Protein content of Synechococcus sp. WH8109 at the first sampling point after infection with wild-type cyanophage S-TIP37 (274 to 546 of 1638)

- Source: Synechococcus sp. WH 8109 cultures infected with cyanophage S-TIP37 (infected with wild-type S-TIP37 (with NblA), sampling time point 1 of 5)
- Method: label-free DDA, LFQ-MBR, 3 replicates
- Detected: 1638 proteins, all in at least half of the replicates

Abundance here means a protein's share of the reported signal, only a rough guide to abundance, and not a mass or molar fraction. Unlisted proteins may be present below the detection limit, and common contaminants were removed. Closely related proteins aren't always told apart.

Syncc8109_0852 (Putative high light inducible protein) [W0GSS8]: 0.057%; Syncc8109_0298 (Uncharacterized protein) [W0GUM3]: 0.057%; clpP2 (ATP-dependent Clp protease proteolytic subunit) [W0GV58]: 0.057%; grpE (Protein GrpE) [W0GTU3]: 0.057%; hemC (Porphobilinogen deaminase) [W0GX50]: 0.056%; argC (N-acetyl-gamma-glutamyl-phosphate reductase) [W0GXC8]: 0.056%; clpP3 (ATP-dependent Clp protease proteolytic subunit) [W0H075]: 0.056%; nrdJ (Ribonucleotide reductase (Class II)) [W0GYY1]: 0.056%; gnd (6-phosphogluconate dehydrogenase, decarboxylating) [W0GU93]: 0.055%; Syncc8109_0803 (UDP-glucose 4-epimerase) [W0GW45]: 0.054%; pgi (Glucose-6-phosphate isomerase) [W0GYI2]: 0.054%; Syncc8109_2551 (Glutaredoxin) [W0H0V1]: 0.054%; Syncc8109_1967 (DUF1817 domain-containing protein) [W0H0E2]: 0.054%; purE (N5-carboxyaminoimidazole ribonucleotide mutase) [W0H1W9]: 0.054%; ftsH (ATP-dependent zinc metalloprotease FtsH) [W0GYW1]: 0.053%; Syncc8109_2373 (Rho termination factor-like N-terminal domain-containing protein) [W0GWR4]: 0.053%; Syncc8109_2723 (Ferredoxin--nitrite reductase) [W0H2I6]: 0.053%; argF (Ornithine carbamoyltransferase) [W0GVE0]: 0.053%.
Syncc8109_2118 (PII interaction protein X) [W0H0T1]: 0.052%; glyA (Serine hydroxymethyltransferase) [W0GUI2]: 0.052%; metK (S-adenosylmethionine synthase) [W0GV38]: 0.052%; Syncc8109_2751 (DUF3134 domain-containing protein) [W0GXT2]: 0.052%; pspA (Membrane-associated 30 kD protein-like protein) [W0GSC1]: 0.052%; thiG (Thiazole synthase) [W0GV53]: 0.052%; prfB (Peptide chain release factor 2) [W0H219]: 0.051%; ho1 (Heme oxygenase (Decyclizing)) [W0GR56]: 0.051%; Syncc8109_2425 (Putative RND family outer membrane efflux protein) [W0H1L7]: 0.051%; Syncc8109_2045 (Putative beta-lactamase family protein) [W0H0L6]: 0.051%; aspS (Aspartate--tRNA(Asp/Asn) ligase) [W0H289]: 0.051%; pdxJ (Pyridoxine 5'-phosphate synthase) [W0GXN8]: 0.05%; Syncc8109_2210 (Uncharacterized protein) [W0H154]: 0.05%; purM (Phosphoribosylformylglycinamidine cyclo-ligase) [W0GRN5]: 0.05%; purD (Phosphoribosylamine--glycine ligase) [W0GWD4]: 0.05%; Syncc8109_1460 (Uncharacterized protein) [W0GUB2]: 0.05%; hemH (Ferrochelatase) [W0GVS7]: 0.05%; bipA (Large ribosomal subunit assembly factor BipA) [W0GZ15]: 0.05%.
ureB (Urease subunit beta) [W0GXL4]: 0.049%; lpxA (Acyl-(Acyl-carrier-protein)--UDP-N-acetylglucosamine O-acyltransferase) [W0H148]: 0.049%; ycf3 (Photosystem I assembly protein Ycf3) [W0H0P5]: 0.049%; folE (GTP cyclohydrolase I) [W0H0E7]: 0.049%; nifU (NifU-like protein) [W0H097]: 0.049%; Syncc8109_0470 (Pentapeptide repeat-containing protein) [W0GRS6]: 0.049%; Syncc8109_2319 (Uncharacterized protein) [W0GWM2]: 0.048%; Syncc8109_1791 (Uncharacterized protein) [W0GZZ6]: 0.048%; carB (Carbamoyl phosphate synthase large chain) [W0GSU3]: 0.047%; Syncc8109_0873 (Sirohydrochlorin cobaltochelatase) [W0GSU5]: 0.047%; ndhO (NAD(P)H-quinone oxidoreductase subunit O) [W0GX65]: 0.047%; Syncc8109_0801 (CBS protein) [W0GX95]: 0.047%; Syncc8109_0026 (Nucleoid-associated protein Syncc8109_0026) [W0GQR8]: 0.047%; psbO (Photosystem II extrinsic protein O) [W0GUM7]: 0.047%; ilvD (Dihydroxy-acid dehydratase) [W0GXR5]: 0.047%; Syncc8109_0032 (peptidylprolyl isomerase) [W0GTV2]: 0.047%; gatC (Aspartyl/glutamyl-tRNA(Asn/Gln) amidotransferase subunit C) [W0GUL4]: 0.046%; Syncc8109_0589 (DUF3303 domain-containing protein) [W0GWN6]: 0.046%.
purA (Adenylosuccinate synthetase) [W0GX42]: 0.046%; gyrA (DNA gyrase subunit A) [W0GZG1]: 0.046%; glsF (Glutamate synthase (NADPH)) [W0GRD8]: 0.046%; zam (RNA binding S1) [W0GYP6]: 0.046%; recR (Recombination protein RecR) [W0GT56]: 0.046%; secA (Protein translocase subunit SecA) [W0GVE4]: 0.046%; Syncc8109_0136 (Uncharacterized protein) [W0GVH7]: 0.046%; cobA (uroporphyrinogen-III C-methyltransferase) [W0GXY2]: 0.046%; Syncc8109_1702 (Thioredoxin family protein) [W0GYH2]: 0.045%; Syncc8109_1080 (ABM domain-containing protein) [W0GXZ6]: 0.045%; Syncc8109_0971 (Protochlorophyllide synthesis factor Ycf54) [W0GT45]: 0.045%; rpiA (Ribose-5-phosphate isomerase A) [W0H0X0]: 0.045%; gltA (Citrate synthase) [W0GXC0]: 0.045%; accB (Biotin carboxyl carrier protein of acetyl-CoA carboxylase) [W0GQK1]: 0.045%; thf1 (Protein Thf1) [W0GYG9]: 0.045%; Syncc8109_1979 (DUF1092 family protein) [W0GZB2]: 0.044%; ilvB (Acetolactate synthase) [W0H0J3]: 0.044%; gatB (Aspartyl/glutamyl-tRNA(Asn/Gln) amidotransferase subunit B) [W0GXB4]: 0.044%.
lpxD (UDP-3-O-acylglucosamine N-acyltransferase) [W0GX90]: 0.044%; rpoD (RNA polymerase sigma factor SigA) [W0GVZ5]: 0.044%; accD (Acetyl-coenzyme A carboxylase carboxyl transferase subunit beta) [W0GX96]: 0.044%; Syncc8109_0015 (RNA-binding region RNP-1 (RNA recognition motif)) [W0GV84]: 0.044%; Ycf4 (Photosystem I assembly protein Ycf4) [W0GVU8]: 0.044%; Syncc8109_0868 (Asparaginase) [W0GXF6]: 0.044%; Syncc8109_2643 (TIGR03894 family protein) [W0GXQ2]: 0.044%; Syncc8109_0398 (Cyanobacterial aminoacyl-tRNA synthetase CAAD domain-containing protein) [W0GRP4]: 0.043%; thiC (Phosphomethylpyrimidine synthase) [W0GVI6]: 0.043%; fabD (Malonyl CoA-acyl carrier protein transacylase) [W0H0P9]: 0.043%; pykF (Pyruvate kinase) [W0GX99]: 0.042%; pyrE (Orotate phosphoribosyltransferase) [W0GVS8]: 0.042%; Syncc8109_2400 (Nif11 domain-containing protein) [W0GWT9]: 0.041%; Syncc8109_2536 (Magnesium protoporphyrin IX methyltransferase) [W0H0T5]: 0.041%; map (Methionine aminopeptidase) [W0GX17]: 0.041%; Syncc8109_2031 (Uncharacterized protein) [W0GVP2]: 0.041%; Syncc8109_1034 (Uncharacterized protein) [W0GXV9]: 0.041%; solA (Putative sarcosine oxidase) [W0GR84]: 0.041%.
Syncc8109_0214 (Lignostilbene-alpha,beta-dioxygenase-related enzyme) [W0GVS1]: 0.041%; Syncc8109_1332 (TPM domain-containing protein) [W0GYM6]: 0.041%; Syncc8109_0625 (Helix-turn-helix domain containing protein) [W0GS69]: 0.04%; ychF (Ribosome-binding ATPase YchF) [W0GVS0]: 0.04%; leuD (3-isopropylmalate dehydratase) [W0GRB3]: 0.04%; lysA (Diaminopimelate decarboxylase) [W0GT65]: 0.04%; leuA (2-isopropylmalate synthase) [W0GVW7]: 0.04%; Syncc8109_0778 (PPC domain-containing protein) [W0GW24]: 0.04%; serRS (Serine--tRNA ligase) [W0GSA7]: 0.04%; leuB (3-isopropylmalate dehydrogenase) [W0GSQ2]: 0.04%; Syncc8109_0223 (Phosphoglucomutase/phosphomannomutase family protein) [W0GVT5]: 0.04%; gcvT (Aminomethyltransferase) [W0GXR8]: 0.04%; opdA (oligopeptidase A) [W0GYC7]: 0.04%; minD (Septum site-determining protein MinD) [W0GWI4]: 0.039%; rnj (Ribonuclease J) [W0GTZ3]: 0.039%; pfkB (Putative carbohydrate kinase, PfkB family) [W0GW05]: 0.039%; Syncc8109_2406 (Uncharacterized protein) [W0H0H2]: 0.039%; dxr (1-deoxy-D-xylulose 5-phosphate reductoisomerase) [W0GZI7]: 0.039%.
urtD (Putative ATP-binding subunit of urea ABC transport system) [W0GXK3]: 0.039%; pyrH (Uridylate kinase) [W0GVT1]: 0.039%; Syncc8109_0753 (Acclimation of photosynthesis to environment protein) [W0GW00]: 0.039%; Syncc8109_0754 (Uncharacterized protein) [W0GX37]: 0.038%; pgl (6-phosphogluconolactonase) [W0GYY0]: 0.038%; carA (Carbamoyl phosphate synthase small chain) [W0GY03]: 0.038%; Syncc8109_1242 (Uncharacterized protein) [W0GTX0]: 0.038%; rps1b (RNA binding S1) [W0GVM1]: 0.038%; Syncc8109_0091 (Putative transporter component) [W0GU08]: 0.038%; tmk (Thymidylate kinase) [W0H1S2]: 0.038%; Syncc8109_2342 (PRC-barrel domain-containing protein) [W0H0A8]: 0.038%; purC (Phosphoribosylaminoimidazole-succinocarboxamide synthase) [W0GZV3]: 0.038%; Syncc8109_0161 (Alpha-1,4 glucan phosphorylase) [W0GVC0]: 0.037%; futC [W0GX41]: 0.037%; crtD (Phytoene dehydrogenase) [W0H1T8]: 0.037%; Syncc8109_2753 (Uncharacterized protein) [W0H2L5]: 0.037%; hemA (Glutamyl-tRNA reductase) [W0GZ04]: 0.037%; fabZ (3-hydroxyacyl-[acyl-carrier-protein] dehydratase FabZ) [W0GWC8]: 0.037%.
cysC (Adenylyl-sulfate kinase) [W0GX49]: 0.037%; Syncc8109_1697 (Transcriptional regulator AbrB) [W0GZR2]: 0.037%; fkpA (Peptidyl-prolyl cis-trans isomerase) [W0GVG4]: 0.037%; Syncc8109_2461 [W0H1S9]: 0.037%; trkA (Putative potassium channel, VIC family) [W0H0G0]: 0.037%; bolA (BolA family protein) [W0GXP4]: 0.036%; Syncc8109_2249 (CopG-like ribbon-helix-helix domain-containing protein) [W0GWG4]: 0.036%; pepP (Xaa-Pro aminopeptidase) [W0H014]: 0.036%; leuS (Leucine--tRNA ligase) [W0GTY1]: 0.036%; pepA (Probable cytosol aminopeptidase) [W0H137]: 0.036%; Syncc8109_0462 (PBS lyase HEAT-like repeat protein) [W0GRV3]: 0.036%; ycf39 (Putative chaperon-like protein for quinone binding in photosystem II) [W0H0Q2]: 0.036%; pyrG (CTP synthase) [W0H161]: 0.036%; Syncc8109_1848 (ARC6 IMS domain-containing protein) [W0GVK6]: 0.035%; Syncc8109_2237 (EVE domain-containing protein) [W0GZX9]: 0.035%; comB (Probable 2-phosphosulfolactate phosphatase) [W0GUN0]: 0.035%; clpX (ATP-dependent Clp protease ATP-binding subunit ClpX) [W0GTY7]: 0.035%; Syncc8109_1055 (Ferritin) [W0GTB6]: 0.035%.
ftsH2 (ATP-dependent zinc metalloprotease FtsH) [W0GRB0]: 0.035%; STIP37_15 (Uncharacterized protein) [A0A345AY96]: 0.035%; Syncc8109_1600 (L-dopachrome isomerase) [W0GUP7]: 0.035%; accA (Acetyl-coenzyme A carboxylase carboxyl transferase subunit alpha) [W0GZA7]: 0.035%; Syncc8109_2355 (HIT (Histidine triad) family protein) [W0H1J9]: 0.035%; Syncc8109_1265 (Phosphate transport system permease protein 1) [W0GTW7]: 0.035%; Syncc8109_1356 (NADH dehydrogenase subunit NdhV) [W0GYT1]: 0.034%; Syncc8109_1611 (DUF1499 domain-containing protein) [W0GY72]: 0.034%; ndhM (NAD(P)H-quinone oxidoreductase subunit M) [W0GX25]: 0.034%; thrB (Homoserine kinase) [W0GZK3]: 0.034%; thrA (Homoserine dehydrogenase) [W0GZH5]: 0.034%; gcpE (4-hydroxy-3-methylbut-2-en-1-yl diphosphate synthase (ferredoxin)) [W0GXN2]: 0.034%; trpB (Tryptophan synthase beta chain) [W0GXD3]: 0.033%; folD (Bifunctional protein FolD) [W0GVP0]: 0.033%; mreC (Cell shape-determining protein MreC) [W0GV92]: 0.033%; Syncc8109_0428 (Histidine phosphotransferase) [W0GUY0]: 0.033%; Syncc8109_1721 (DUF3136 domain-containing protein) [W0GV28]: 0.033%; Syncc8109_2588 (Uncharacterized protein) [W0GXJ5]: 0.032%.
pgmI (2,3-bisphosphoglycerate-independent phosphoglycerate mutase) [W0GWA8]: 0.032%; leuC (3-isopropylmalate dehydratase large subunit) [W0GVW1]: 0.032%; ubiX (Flavin prenyltransferase UbiX) [W0GU30]: 0.032%; Syncc8109_0421 (Uncharacterized protein) [W0GWA4]: 0.032%; acsF (Magnesium-protoporphyrin IX monomethyl ester [oxidative] cyclase) [W0GU54]: 0.032%; tpiA (Triosephosphate isomerase) [W0GXE5]: 0.032%; Syncc8109_0634 (Uncharacterized AAA domain-containing protein ycf46) [W0GWR7]: 0.032%; Syncc8109_0154 (NADH dehydrogenase I subunit NdhS) [W0GVB6]: 0.031%; argD (Acetylornithine aminotransferase) [W0GVG9]: 0.031%; aroA (3-phosphoshikimate 1-carboxyvinyltransferase) [W0GUK7]: 0.031%; Syncc8109_0463 (Nif11 domain-containing protein) [W0GV08]: 0.031%; som (Putative porin) [W0H1U0]: 0.031%; pheT (Phenylalanine--tRNA ligase beta subunit) [W0GU05]: 0.031%; sepF (Cell division protein SepF) [W0H0W4]: 0.03%; Syncc8109_2404 (PDZ/DHR/GLGF protein) [W0H1K5]: 0.03%; Syncc8109_0248 (DUF3181 domain-containing protein) [W0GR65]: 0.03%; psaA (Photosystem I P700 chlorophyll a apoprotein A1) [W0GRE3]: 0.03%; recA (Protein RecA) [W0GRJ8]: 0.03%.
def (Peptide deformylase) [W0H1K3]: 0.03%; glgB (1,4-alpha-glucan branching enzyme GlgB) [W0GYD8]: 0.03%; Syncc8109_1166 (DUF4278 domain-containing protein) [W0GY73]: 0.03%; Syncc8109_2661 (RNA polymerase sigma factor) [W0GXH8]: 0.03%; proA (Gamma-glutamyl phosphate reductase) [W0GZK9]: 0.03%; tldD (Putative modulator of DNA gyrase TldD) [W0GYQ3]: 0.03%; kprS (Ribose-phosphate pyrophosphokinase) [W0GXU6]: 0.03%; Syncc8109_0046 (Methyl-accepting chemotaxis protein) [W0GQU0]: 0.029%; Syncc8109_2232 (Uncharacterized protein) [W0H173]: 0.029%; tatD (D-aminoacyl-tRNA deacylase) [W0GZR4]: 0.029%; Syncc8109_1975 (Long-chain acyl-[acyl-carrier-protein] reductase) [W0H0I3]: 0.029%; queF (NADPH-dependent 7-cyano-7-deazaguanine reductase) [W0H061]: 0.029%; Syncc8109_2087 (Uncharacterized protein) [W0GW16]: 0.029%; Syncc8109_1292 (Cell division protein Cdv3) [W0GYM0]: 0.029%; nit (Putative nitrilase) [W0GZB4]: 0.029%; aroF (Phospho-2-dehydro-3-deoxyheptonate aldolase) [W0GXR7]: 0.029%; Syncc8109_1510 (Pentapeptide repeat protein) [W0GZ59]: 0.029%; pyrR (Bifunctional protein PyrR) [W0H146]: 0.029%.
Syncc8109_2364 (ABC transporter, membrane component) [W0H0C7]: 0.029%; int (Integrase) [A0A345AY92]: 0.028%; gyrB (DNA gyrase subunit B) [W0GV83]: 0.028%; dapF (Diaminopimelate epimerase) [W0GYL7]: 0.028%; Syncc8109_2763 (DUF1400 domain-containing protein) [W0H2M5]: 0.028%; STIP37_13 (SsDNA binding protein) [A0A345AY94]: 0.028%; uvrA (UvrABC system protein A) [W0H2I8]: 0.028%; Syncc8109_1720 (YjgF-like protein) [W0GZS0]: 0.028%; hisD (Histidinol dehydrogenase) [W0GW91]: 0.028%; miaA (tRNA dimethylallyltransferase) [W0GU31]: 0.028%; sir (assimilatory sulfite reductase (ferredoxin)) [W0GUD0]: 0.028%; purB (Adenylosuccinate lyase) [W0GWS0]: 0.028%; Syncc8109_0329 (HesB-like domain-containing protein) [W0GUP9]: 0.028%; gatA (Glutamyl-tRNA(Gln) amidotransferase subunit A) [W0GXZ8]: 0.027%; psbE (Cytochrome b559 subunit alpha) [W0GUD4]: 0.027%; ffh (Signal recognition particle protein) [W0H063]: 0.027%; Syncc8109_2133 (Uncharacterized protein) [W0GZP3]: 0.027%; asd (Aspartate-semialdehyde dehydrogenase) [W0GVC9]: 0.027%.
chlL (Light-independent protochlorophyllide reductase iron-sulfur ATP-binding protein) [W0GVL5]: 0.027%; trpS (Tryptophan--tRNA ligase) [W0GZL4]: 0.026%; hisA (1-(5-phosphoribosyl)-5-[(5-phosphoribosylamino)methylideneamino] imidazole-4-carboxamide isomerase) [W0GX80]: 0.026%; rbfA (Ribosome-binding factor A) [W0GWY3]: 0.026%; glmS (Glutamine--fructose-6-phosphate aminotransferase [isomerizing]) [W0GVJ0]: 0.026%; Syncc8109_1854 (Phasin family protein) [W0H047]: 0.026%; Syncc8109_1145 (DUF4177 domain-containing protein) [W0GY55]: 0.026%; rpmG (Large ribosomal subunit protein bL33) [W0GXG9]: 0.026%; cysH (Phosphoadenosine 5'-phosphosulfate reductase) [W0H0F5]: 0.026%; abrB (Transcriptional regulator AbrB) [W0GVD6]: 0.026%; pheS (Phenylalanine--tRNA ligase alpha subunit) [W0H024]: 0.026%; Syncc8109_2186 (DUF3086 domain-containing protein) [W0GWB3]: 0.025%; Syncc8109_1257 (thioredoxin-dependent peroxiredoxin) [W0GTY2]: 0.025%; Syncc8109_1444 [W0GYZ1]: 0.025%; Syncc8109_0308 (Protein family PM-3) [W0GRF8]: 0.025%; chlN (Light-independent protochlorophyllide reductase subunit N) [W0GVQ6]: 0.025%; Syncc8109_1476 (Generic methyl-transferase) [W0GXV7]: 0.025%; cpcS (Chromophore lyase CpcS/CpeS) [W0GRT3]: 0.025%.
Syncc8109_1463 (Putative ABC transporter component) [W0GUE1]: 0.025%; Syncc8109_1556 (Carboxylyase-related protein) [W0GZA3]: 0.025%; Syncc8109_0093 (peptidylprolyl isomerase) [W0GQR0]: 0.025%; Syncc8109_0562 [W0GWK3]: 0.025%; Syncc8109_0715 (Cyanobacteria-specific protein) [W0GSH5]: 0.025%; ctpA (Carboxyl-terminal protease) [W0GWH9]: 0.025%; Syncc8109_0134 (Uncharacterized protein) [W0GV95]: 0.025%; menG (2-phytyl-1,4-naphtoquinone methyltransferase) [W0H085]: 0.025%; Syncc8109_1338 (Uncharacterized protein) [W0GYN0]: 0.024%; STIP37_40 (Major tropism determinant N-terminal domain-containing protein) [A0A345AYC0]: 0.024%; Syncc8109_0840 (DUF4335 domain-containing protein) [W0GW76]: 0.024%; minC (Putative septum site-determining protein) [W0GS03]: 0.024%; proS (Proline--tRNA ligase) [W0GX62]: 0.024%; Syncc8109_0415 (Iron-sulfur cluster carrier protein) [W0GUX0]: 0.024%; Syncc8109_2150 (PBS lyase HEAT-like repeat protein) [W0GW78]: 0.024%; pepN (Aminopeptidase N) [W0GVU5]: 0.024%; cysRS (Cysteine--tRNA ligase) [W0GVZ7]: 0.024%; STIP37_2 (DUF7222 domain-containing protein) [A0A345AY84]: 0.024%.
acnB (Aconitate hydratase B) [W0H1D3]: 0.023%; Syncc8109_1428 (Pentapeptide repeat protein) [W0GUA9]: 0.023%; urtE (Putative ATP-binding subunit of urea ABC transport system) [W0H2A4]: 0.023%; Syncc8109_2587 (Putative kinase) [W0H250]: 0.023%; Syncc8109_1481 (GUN4-like domain-containing protein) [W0GXW0]: 0.023%; Syncc8109_0280 (FIST domain protein-containing protein (UCP018953)) [W0GVY4]: 0.023%; Syncc8109_0564 (Uncharacterized protein) [W0GWL6]: 0.023%; Syncc8109_0639 (DUF2808 domain-containing protein) [W0GWS2]: 0.023%; Syncc8109_1378 (Phosphate-binding protein) [W0GYS3]: 0.023%; glmU (Bifunctional protein GlmU) [W0GZC0]: 0.023%; fpaA (Flavoprotein) [W0H270]: 0.023%; ndhK (NAD(P)H-quinone oxidoreductase subunit K) [W0GR70]: 0.023%; Syncc8109_2255 (Probable small ribosomal subunit protein cS23) [W0H168]: 0.023%; Syncc8109_0231 (Putative oxidoreductase) [W0GUG5]: 0.023%; pebB (Phycoerythrobilin:ferredoxin oxidoreductase) [W0GRP7]: 0.023%; csoS3 (Carboxysome shell carbonic anhydrase) [W0GVP8]: 0.023%; ftsH1 (ATP-dependent zinc metalloprotease FtsH) [W0GYE3]: 0.022%; sqdX [W0GVB7]: 0.022%.
rnhA (Ribonuclease H) [W0H209]: 0.022%; Syncc8109_0905 (DUF3764 domain-containing protein) [W0GSY2]: 0.022%; Syncc8109_1677 (Uncharacterized protein) [W0GZN9]: 0.022%.